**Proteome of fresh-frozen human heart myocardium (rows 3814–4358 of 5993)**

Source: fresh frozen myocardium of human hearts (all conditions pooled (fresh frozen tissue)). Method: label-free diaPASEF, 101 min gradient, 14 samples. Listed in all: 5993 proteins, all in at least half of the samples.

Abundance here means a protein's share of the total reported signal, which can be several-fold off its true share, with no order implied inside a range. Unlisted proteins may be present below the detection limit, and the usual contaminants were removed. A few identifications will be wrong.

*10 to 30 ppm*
- ABCA6 [Q8N139]
- ABCC9 [O60706]
- ACE [P12821]
- ACIN1 [Q9UKV3]
- ADCK5 [Q3MIX3]
- ADCY6 [O43306]
- ADD2 [P35612]
- ADISSP [Q9GZN8]
- AGFG2 [O95081]
- AIFM2 [Q9BRQ8]
- ALG11 [Q2TAA5]
- ALG9 [Q9H6U8]
- ANO6 [Q4KMQ2]
- ANPEP [P15144]
- APLP2 [Q06481]
- ARAP1 [Q96P48]
- ARFGEF1 [Q9Y6D6]
- ARHGAP18 [Q8N392]
- ARHGEF1 [Q92888]
- ARHGEF10 [O15013]
- ARMH3 [Q5T2E6]
- ARRB2 [P32121]
- ATG9A [Q7Z3C6]
- ATP11A [P98196]
- BECN1 [Q14457]
- BNIP1 [Q12981]
- BUD31 [P41223]
- C17orf58 [Q2M2W7]
- C1RL [Q9NZP8]
- CADPS [Q9ULU8]
- CALCOCO2 [Q13137]
- CAMP [P49913]
- CASK [O14936]
- CASP3 [P42574]
- CBX1 [P83916]
- CC2D1A [Q6P1N0]
- CC2D1B [Q5T0F9]
- CCDC25 [Q86WR0]
- CDC37L1 [Q7L3B6]
- CDC73 [Q6P1J9]
- CDK2 [P24941]
- CDK6 [Q00534]
- CEACAM8 [P31997]
- CENPV [Q7Z7K6]
- CERS6 [Q6ZMG9]
- CETN2 [P41208]
- CHMP1A [Q9HD42]
- CLC [Q05315]
- CMPK2 [Q5EBM0]
- COPS7B [Q9H9Q2]
- CPN1 [P15169]
- CPSF6 [Q16630]
- CTNNBL1 [Q8WYA6]
- CTPS2 [Q9NRF8]
- CYTH1 [Q15438]
- DDX23 [Q9BUQ8]
- DDX42 [Q86XP3]
- DECR2 [Q9NUI1]
- DFFA [O00273]
- DIP2B [Q9P265]
- DIRAS1 [O95057]
- DIS3 [Q9Y2L1]
- DMAC1 [Q96GE9]
- DNAJC5 [Q9H3Z4]
- DPYSL4 [O14531]
- ECM1 [Q16610]
- EEPD1 [Q7L9B9]
- EI24 [O14681]
- EIF2B4 [Q9UI10]
- EIF4E3 [Q8N5X7]
- ENOSF1 [Q7L5Y1]
- ENPEP [Q07075]
- ERAP2 [Q6P179]
- ERGIC2 [Q96RQ1]
- EVL [Q9UI08]
- FAM114A1 [Q8IWE2]
- FAM234A [Q9H0X4]
- FAM98C [Q17RN3]
- FARP1 [Q9Y4F1]
- FBXO6 [Q9NRD1]
- FGGY [Q96C11]
- FIBP [O43427]
- FKBP15 [Q5T1M5]
- FPGT [O14772]
- FRMD3 [A2A2Y4]
- FYTTD1 [Q96QD9]
- GALNT2 [Q10471]
- GAR1 [Q9NY12]
- GATC [O43716]
- GBA2 [Q9HCG7]
- GFER [P55789]
- GGACT [Q9BVM4]
- GHDC [Q8N2G8]
- GIMAP5 [Q96F15]
- GIMAP7 [Q8NHV1]
- GIT1 [Q9Y2X7]
- GOLGA7 [Q7Z5G4]
- GOLGB1 [Q14789]
- GOLPH3 [Q9H4A6]
- GOPC [Q9HD26]
- GPAA1 [O43292]
- GRAMD4 [Q6IC98]
- GRIPAP1 [Q4V328]
- GRWD1 [Q9BQ67]
- GSTT2 [P0CG29]
- GTF3C5 [Q9Y5Q8]
- GUCY1A1 [Q02108]
- HAT1 [O14929]
- HDAC6 [Q9UBN7]
- HECTD3 [Q5T447]
- HEMK2 [Q9Y5N5]
- HK3 [P52790]
- HMGA1 [P17096]
- HMOX1 [P09601]
- ICAM2 [P13598]
- IFI30 [P13284]
- IFIT3 [O14879]
- IGF2BP2 [Q9Y6M1]
- IGFALS [P35858]
- IGHV1-24 [A0A0C4DH33]
- IGHV3-30/IGHV3-30-5 [P01768]
- IGHV3-64 [A0A075B6Q5]
- IGLV2-18 [A0A075B6J9]
- IK [Q13123]
- ITGAM [P11215]
- ITPR1 [Q14643]
- ITSN1 [Q15811]
- ITSN2 [Q9NZM3]
- JCAD [Q9P266]
- KANK3 [Q6NY19]
- KIDINS220 [Q9ULH0]
- KIF21A [Q7Z4S6]
- KRT18 [P05783]
- LFNG [Q8NES3]
- LIMD1 [Q9UGP4]
- LPCAT2 [Q7L5N7]
- LRRC39 [Q96DD0]
- LRRC8A [Q8IWT6]
- LRRC8C [Q8TDW0]
- LYN [P07948]
- MAN1A1 [P33908]
- MAN2B1 [O00754]
- MAP4K5 [Q9Y4K4]
- MAPK12 [P53778]
- MAPK8IP3 [Q9UPT6]
- MARCKS [P29966]
- MASP1 [P48740]
- MICAL2 [O94851]
- MIEF2 [Q96C03]
- MLST8 [Q9BVC4]
- MMGT1 [Q8N4V1]
- MPP7 [Q5T2T1]
- MRPS12 [O15235]
- MSMO1 [Q15800]
- MSR1 [P21757]
- MTHFD2 [P13995]
- MTHFD2L [Q9H903]
- MX1 [P20591]
- MYH1 [P12882]
- MYL6B [P14649]
- MYO1D [O94832]
- MYO6 [Q9UM54]
- NAA25 [Q14CX7]
- NAT1 [P18440]
- NCK1 [P16333]
- NEDD4L [Q96PU5]
- NFIA [Q12857]
- NISCH [Q9Y2I1]
- NTN4 [Q9HB63]
- NUP37 [Q8NFH4]
- NUP43 [Q8NFH3]
- OAF [Q86UD1]
- ODR4 [Q5SWX8]
- OS9 [Q13438]
- OSBPL11 [Q9BXB4]
- OSGEPL1 [Q9H4B0]
- OSTC [Q9NRP0]
- OTC [P00480]
- OTULIN [Q96BN8]
- P3H1 [Q32P28]
- PAFAH1B3 [Q15102]
- PAPSS2 [O95340]
- PAWR [Q96IZ0]
- PCDH7 [O60245]
- PCNP [Q8WW12]
- PCOLCE [Q15113]
- PCTP [Q9UKL6]
- PDE4D [Q08499]
- PDIA2 [Q13087]
- PDIA5 [Q14554]
- PDPK1 [O15530]
- PDS5B [Q9NTI5]
- PDZD11 [Q5EBL8]
- PEAK1 [Q9H792]
- PHAF1 [Q9BSU1]
- PHKG2 [P15735]
- PIK3CA [P42336]
- PIN4 [Q9Y237]
- PKN1 [Q16512]
- PLA2G15 [Q8NCC3]
- PLAAT3 [P53816]
- PLCB4 [Q15147]
- PLEK [P08567]
- PLSCR3 [Q9NRY6]
- PM20D2 [Q8IYS1]
- POLR2A [P24928]
- POMGNT1 [Q8WZA1]
- PPIG [Q13427]
- PPM1L [Q5SGD2]
- PPP1R14B [Q96C90]
- PPP1R9B [Q96SB3]
- PPP2R2D [Q66LE6]
- PPP2R5C [Q13362]
- PRODH [O43272]
- PSAT1 [Q9Y617]
- PTDSS2 [Q9BVG9]
- PTGES3L [E9PB15]
- PTK2 [Q05397]
- PTPMT1 [Q8WUK0]
- PUS1 [Q9Y606]
- PXMP2 [Q9NR77]
- RAB27A [P51159]
- RAB3D [O95716]
- RABEP1 [Q15276]
- RABGEF1 [Q9UJ41]
- RAD50 [Q92878]
- RANBP6 [O60518]
- RBBP5 [Q15291]
- RBM12 [Q9NTZ6]
- RBM20 [Q5T481]
- RCC1L [Q96I51]
- RCC2 [Q9P258]
- RCN3 [Q96D15]
- REPS1 [Q96D71]
- RETREG1 [Q9H6L5]
- RGL2 [O15211]
- RICTOR [Q6R327]
- RNF121 [Q9H920]
- RNLS [Q5VYX0]
- RNMT [O43148]
- RPTOR [Q8N122]
- S1PR1 [P21453]
- SCAMP2 [O15127]
- SCFD2 [Q8WU76]
- SDF2 [Q99470]
- SEC24A [O95486]
- SIK3 [Q9Y2K2]
- SIRPA [P78324]
- SLC33A1 [O00400]
- SLFN5 [Q08AF3]
- SMAD4 [Q13485]
- SNRNP40 [Q96DI7]
- SNRPB2 [P08579]
- SNX24 [Q9Y343]
- SNX4 [O95219]
- SON [P18583]
- SRA1 [Q9HD15]
- SRRT [Q9BXP5]
- STAT6 [P42226]
- STK10 [O94804]
- STK11IP [Q8N1F8]
- STX16 [O14662]
- SUGP2 [Q8IX01]
- SUPT5H [O00267]
- SYAP1 [Q96A49]
- TACC1 [O75410]
- TANC1 [Q9C0D5]
- TAOK3 [Q9H2K8]
- TBC1D23 [Q9NUY8]
- TBC1D9B [Q66K14]
- TCEAL3 [Q969E4]
- TFB1M [Q8WVM0]
- THG1L [Q9NWX6]
- TM2D3 [Q9BRN9]
- TMBIM6 [P55061]
- TMEM222 [Q9H0R3]
- TMEM231 [Q9H6L2]
- TMTC3 [Q6ZXV5]
- TNPO2 [O14787]
- TOP1 [P11387]
- TPRKB [Q9Y3C4]
- TRAPPC12 [Q8WVT3]
- TRAPPC8 [Q9Y2L5]
- TRIM47 [Q96LD4]
- TRIP12 [Q14669]
- TRIP6 [Q15654]
- TRMT2B [Q96GJ1]
- TRMT61B [Q9BVS5]
- TUBGCP2 [Q9BSJ2]
- TUBGCP3 [Q96CW5]
- TXLNA [P40222]
- TXNIP [Q9H3M7]
- U2SURP [O15042]
- UBE2B [P63146]
- UBE2Q1 [Q7Z7E8]
- UBE4B [O95155]
- UBTF [P17480]
- UCKL1 [Q9NWZ5]
- UNC119B [A6NIH7]
- UPRT [Q96BW1]
- USE1 [Q9NZ43]
- USP19 [O94966]
- USP25 [Q9UHP3]
- USP4 [Q13107]
- WASH3P/WASH2P [C4AMC7]
- WDFY1 [Q8IWB7]
- WDR26 [Q9H7D7]
- WDR44 [Q5JSH3]
- WDR45B [Q5MNZ6]
- WDR48 [Q8TAF3]
- WDR5 [P61964]
- WLS [Q5T9L3]
- XPO4 [Q9C0E2]
- XPR1 [Q9UBH6]
- YIF1A [O95070]
- ZER1 [Q7Z7L7]
- ZNRD2 [O60232]
- ZZEF1 [O43149]

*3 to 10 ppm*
- ABCD1 [P33897]
- ABHD2 [P08910]
- ABHD5 [Q8WTS1]
- ACACA [Q13085]
- ADAM23 [O75077]
- ADAMTSL4 [Q6UY14]
- ADCK1 [Q86TW2]
- ADH6 [P28332]
- AGTRAP [Q6RW13]
- ALKBH7 [Q9BT30]
- ANKH [Q9HCJ1]
- ANKHD1 [Q8IWZ3]
- ANKRD28 [O15084]
- AP1S2 [P56377]
- AP4S1 [Q9Y587]
- ARHGAP35 [Q9NRY4]
- ARHGEF12 [Q9NZN5]
- ARHGEF2 [Q92974]
- ARHGEF37 [A1IGU5]
- ARHGEF6 [Q15052]
- ASNS [P08243]
- ATP13A1 [Q9HD20]
- B4GAT1 [O43505]
- BCAR1 [P56945]
- BCAS2 [O75934]
- BICD2 [Q8TD16]
- BIRC6 [Q9NR09]
- CAD [P27708]
- CAMK1 [Q14012]
- CAPN5 [O15484]
- CAPN7 [Q9Y6W3]
- CCDC91 [Q7Z6B0]
- CDC42EP4 [Q9H3Q1]
- CDK11B [P21127]
- CDK16 [Q00536]
- CEFIP [Q711Q0]
- CERT1 [Q9Y5P4]
- CHDH [Q8NE62]
- CHMP7 [Q8WUX9]
- CIAO1 [O76071]
- CLCN7 [P51798]
- COG1 [Q8WTW3]
- COG5 [Q9UP83]
- COG6 [Q9Y2V7]
- COMMD8 [Q9NX08]
- CPM [P14384]
- CRTAP [O75718]
- CTBS [Q01459]
- CTCF [P49711]
- CYLD [Q9NQC7]
- DCAF11 [Q8TEB1]
- DDHD2 [O94830]
- DDO [Q99489]
- DDX18 [Q9NVP1]
- DHX38 [Q92620]
- DNM1 [Q05193]
- DOCK1 [Q14185]
- DOCK5 [Q9H7D0]
- DOCK7 [Q96N67]
- DPAGT1 [Q9H3H5]
- DPH6 [Q7L8W6]
- DPP8 [Q6V1X1]
- EFL1 [Q7Z2Z2]
- EFNB1 [P98172]
- EGFR [P00533]
- EHBP1L1 [Q8N3D4]
- EIPR1 [Q53HC9]
- ELMO2 [Q96JJ3]
- ELP6 [Q0PNE2]
- EXOSC2 [Q13868]
- EXOSC4 [Q9NPD3]
- F3 [P13726]
- FADD [Q13158]
- FBXW11 [Q9UKB1]
- FLT1 [P17948]
- GAB1 [Q13480]
- GABARAPL2 [P60520]
- GALK2 [Q01415]
- GALNS [P34059]
- GCHFR [P30047]
- GDPD1 [Q8N9F7]
- GFOD1 [Q9NXC2]
- GGPS1 [O95749]
- GID8 [Q9NWU2]
- GNA12 [Q03113]
- GNL1 [P36915]
- GNMT [Q14749]
- GOLGA2 [Q08379]
- GOLT1B [Q9Y3E0]
- HBQ1 [P09105]
- HGD [Q93099]
- IFIT5 [Q13325]
- IGHV3-15 [A0A0B4J1V0]
- IGKV1D-16 [P01601]
- IGLL1 [P15814]
- IPO13 [O94829]
- ITGB3 [P05106]
- JAM2 [P57087]
- JAM3 [Q9BX67]
- LAMTOR2 [Q9Y2Q5]
- LCAT [P04180]
- LILRB5 [O75023]
- LPIN1 [Q14693]
- LSM14A [Q8ND56]
- LUC7L3 [O95232]
- MBL2 [P11226]
- MBNL1 [Q9NR56]
- MDN1 [Q9NU22]
- MEF2D [Q14814]
- MIA2 [Q96PC5]
- MPV17L2 [Q567V2]
- MSH6 [P52701]
- MTM1 [Q13496]
- MVK [Q03426]
- NAA20 [P61599]
- NAAA [Q02083]
- NAGLU [P54802]
- NAT10 [Q9H0A0]
- NECTIN2 [Q92692]
- NEDD4 [P46934]
- NELFCD [Q8IXH7]
- NFIC [P08651]
- NGLY1 [Q96IV0]
- NKIRAS2 [Q9NYR9]
- NMD3 [Q96D46]
- NR2C2AP [Q86WQ0]
- NUB1 [Q9Y5A7]
- NUP107 [P57740]
- NUP85 [Q9BW27]
- NUP88 [Q99567]
- NXF1 [Q9UBU9]
- OARD1 [Q9Y530]
- OAS2 [P29728]
- PEBP4 [Q96S96]
- PGAP1 [Q75T13]
- PHLDB2 [Q86SQ0]
- PIK3C3 [Q8NEB9]
- PIP4P1 [Q86T03]
- PIP5K1C [O60331]
- PKLR [P30613]
- PLCD3 [Q8N3E9]
- PLCL2 [Q9UPR0]
- PLEKHA1 [Q9HB21]
- PLPP7 [Q8NBV4]
- PLVAP [Q9BX97]
- PNPLA4 [P41247]
- PORCN [Q9H237]
- PPP1R3G [B7ZBB8]
- PPP2R3A [Q06190]
- PPP4R1 [Q8TF05]
- PRKCD [Q05655]
- PRPH [P41219]
- PSME4 [Q14997]
- PTCD1 [O75127]
- PTP4A2 [Q12974]
- PTP4A3 [O75365]
- PTPRA [P18433]
- PTPRC [P08575]
- PYCR2 [Q96C36]
- PYROXD2 [Q8N2H3]
- RAB11FIP5 [Q9BXF6]
- RALGAPB [Q86X10]
- RAPH1 [Q70E73]
- RASA1 [P20936]
- RBM17 [Q96I25]
- RILPL1 [Q5EBL4]
- RPS6KA2 [Q15349]
- SARM1 [Q6SZW1]
- SCARA5 [Q6ZMJ2]
- SCYL2 [Q6P3W7]
- SEC11C [Q9BY50]
- SEC16A [O15027]
- SEC24D [O94855]
- SEPHS2 [Q99611]
- SEPTIN4 [O43236]
- SESN1 [Q9Y6P5]
- SLC12A2 [P55011]
- SLC16A3 [O15427]
- SLC1A3 [P43003]
- SLC20A2 [Q08357]
- SLC25A22 [Q9H936]
- SLC25A40 [Q8TBP6]
- SMCHD1 [A6NHR9]
- SNTB1 [Q13884]
- SNU13 [P55769]
- SNX8 [Q9Y5X2]
- SPARC [P09486]
- SPG21 [Q9NZD8]
- SPNS1 [Q9H2V7]
- SRGAP2 [O75044]
- STAG2 [Q8N3U4]
- STK25 [O00506]
- STRIP2 [Q9ULQ0]
- STX5 [Q13190]
- SYK [P43405]
- TAF7 [Q15545]
- TAPT1 [Q6NXT6]
- TBC1D10B [Q4KMP7]
- TBL2 [Q9Y4P3]
- TEX2 [Q8IWB9]
- TFCP2 [Q12800]
- TIMM8B [Q9Y5J9]
- TIMP2 [P16035]
- TMEM165 [Q9HC07]
- TMEM201 [Q5SNT2]
- TMEM87A [Q8NBN3]
- TNFAIP2 [Q03169]
- TRAK1 [Q9UPV9]
- TRAPPC5 [Q8IUR0]
- TRIM21 [P19474]
- TRIM32 [Q13049]
- TSR1 [Q2NL82]
- TTC7B [Q86TV6]
- UBA7 [P41226]
- UBL7 [Q96S82]
- UQCC4 [Q4G0I0]
- USP11 [P51784]
- VARS2 [Q5ST30]
- VASN [Q6EMK4]
- VIT [Q6UXI7]
- VMA21 [Q3ZAQ7]
- VPS37C [A5D8V6]
- VPS8 [Q8N3P4]
- WIPI2 [Q9Y4P8]
- ZC3HC1 [Q86WB0]
- ZFYVE21 [Q9BQ24]
- ZPR1 [O75312]